Double Clp-N motif-containing P-loop nucleoside triphosphate hydrolase superfamily protein (ZEAMMB73_Zm00001d003894), Zea mays [A0A1D6EC46]

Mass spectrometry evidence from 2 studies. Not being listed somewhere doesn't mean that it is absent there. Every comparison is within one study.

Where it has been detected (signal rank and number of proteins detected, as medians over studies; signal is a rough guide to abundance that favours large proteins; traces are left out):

- leaf — #240 of 1500 (1 study)
- root — #1400 of 2200 (1 study)

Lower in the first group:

- PEG osmotic stress vs control in tolerant line [leaves of popcorn maize seedlings of the osmotic-tolerant inbred line 1824-2]: 2.1x (n=3)
- PEG osmotic stress vs control in sensitive line [leaves of popcorn maize seedlings of the osmotic-sensitive inbred line 1877-3]: 1.5x (n=3)